## Mus musculus Ttc28 – Tetratricopeptide repeat protein 28

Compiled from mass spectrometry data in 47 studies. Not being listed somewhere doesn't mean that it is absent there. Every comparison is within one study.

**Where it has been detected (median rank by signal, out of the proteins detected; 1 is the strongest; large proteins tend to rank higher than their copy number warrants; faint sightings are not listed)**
C2C12 myotubes [no. 1200 of 5300 (2 studies, 490 to 1900)]
cortical GFP-negative cells [no. 1200 of 3900 (2 studies, 430 to 1900)]
cortical neurons (Mus musculus with West Nile virus) [no. 1600 of 4800 (1 study)]
thoracic aorta [no. 2500 of 7900 (1 study)]
glomeruli [no. 3000 of 9700 (1 study)]
mesangial cells [no. 1900 of 3500 (1 study)]
fibroblasts [no. 3100 of 7900 (1 study)]
podocytes [no. 3200 of 7400 (1 study)]
embryo head [no. 3300 of 7400 (1 study)]
cortical neurons [no. 2900 of 5400 (3 studies, 1600 to 3400)]
microglia [no. 3400 of 7400 (1 study)]
kidney glomerulus [no. 3800 of 8800 (1 study)]
cortical astrocytes [no. 3400 of 6500 (1 study)]
cardiac outflow tract [no. 3500 of 6200 (1 study)]
embryonic fibroblasts [no. 4000 of 8200 (5 studies, 3100 to 5600)]
nucleus pulposus [no. 3000 of 4300 (1 study)]
lung fibroblasts [no. 3800 of 7100 (1 study)]
skin fibroblasts [no. 3400 of 5400 (1 study)]
retina [no. 3900 of 7300 (1 study)]
mast cells [no. 3800 of 6600 (1 study)]
embryonic stem cells [no. 3700 of 6100 (2 studies, 2400 to 4900)]
primary neurons [no. 4900 of 9200 (1 study)]
lung [no. 5200 of 9700 (1 study)]
posterior presomitic mesoderm [no. 4600 of 7400 (1 study)]
MH22a cells [no. 4300 of 6300 (1 study)]
somites [no. 4700 of 7500 (1 study)]
muscle stem cells [no. 4700 of 6900 (1 study)]
spinal cord macrophages [no. 5300 of 8400 (1 study)]
anterior presomitic mesoderm [no. 5100 of 7500 (1 study)]
liver [no. 5300 of 7900 (3 studies, 2600 to 7200)]
MIN6 cells [no. 5700 of 8300 (1 study)]
brain [no. 6700 of 10000 (2 studies, 6600 to 6900)]
kidney [no. 7200 of 11000 (1 study)]

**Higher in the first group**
decellularized extracellular matrix of colon from mice; DSS colitis day 80 vs healthy: 2.3× (n=5)
medium conditioned for 24 h by gonadal white adipose tissue adipocytes from high-fat-diet-fed mice; medium from Atg7 knockout adipocytes vs medium from wild type adipocytes, both on high-fat diet: 2.8× (n=4)

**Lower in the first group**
FACS-sorted blood progenitor cells from mice; GATA-2 -77 enhancer mutant vs wild type: 1.6× (n=3)
mouse embryonic fibroblasts and early iPSC colonies during reprogramming with Yamanaka factors; CYLD-deficient vs wild-type, day 3 of reprogramming: 2.2× (n=3)
mouse embryonic stem cells (E14TG2a) differentiated towards epiblast-like cells; 24 h of epiblast-like cell induction vs untreated: 3.5× (n=4)
mouse embryonic stem cells (E14TG2a) differentiated towards epiblast-like cells; 72 h of epiblast-like cell induction vs untreated: 5.2× (n=4)
cultured primary mouse mast cells; IgE, IL-4 and IL-33 vs untreated: 1.5× (n=4)
mouse MBEC4 brain microvascular endothelial cells; low arginine vs normal arginine medium, both with DMSO: quantified only in DMSO control (n=3)
mouse embryonic fibroblast (MEF) cells; osmotic stress (sucrose 450 mosm/L, 24 h) vs control medium, both mock transfected: quantified only in mock control (n=5)
mouse embryonic fibroblast (MEF) cells; osmotic stress (sucrose 450 mosm/L, 24 h) vs control medium, both Bpgm knockdown: quantified only in siBPGM control (n=5)

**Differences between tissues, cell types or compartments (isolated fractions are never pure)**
Mus musculus; GFP-positive interneurons vs GFP-negative cells, both from sham mice: 1.6× higher (n=6)
mouse neural stem cells; nucleus vs whole cell input: 1.7× lower (n=4)

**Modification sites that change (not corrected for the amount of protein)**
S2219 phosphorylation (Q80XJ3): mouse 3T3-L1 adipocytes differentiated in culture; dexamethasone vs untreated, both unstimulated: 11× lower (n=4)
S2268 phosphorylation (Q80XJ3): ULK1/ULK2 double knockout mouse embryonic fibroblasts; HBSS starvation (1 h) vs fed DMEM, in ULK1-re-expressing cells: 1.5× lower (n=5)
S2370 phosphorylation (Q80XJ3): mouse 3T3-L1 adipocytes differentiated in culture; dexamethasone vs untreated, both insulin-stimulated: 4.2× lower (n=4)
S24 phosphorylation (Q80XJ3): quiescent primary lung fibroblasts from mice, grown to confluence in culture; 32 °C vs 37 °C, both in 350 mOsm/l medium: 1.4× higher (n=2)
T2265 phosphorylation (Q80XJ3): mouse 3T3-L1 adipocytes differentiated in culture; insulin (100 nM, 10 min) vs no insulin, in control cells: 2.7× higher (n=6)
T2265 phosphorylation (Q80XJ3): mouse 3T3-L1 adipocytes differentiated in culture; dexamethasone vs untreated, both insulin-stimulated: 3.3× lower (n=4)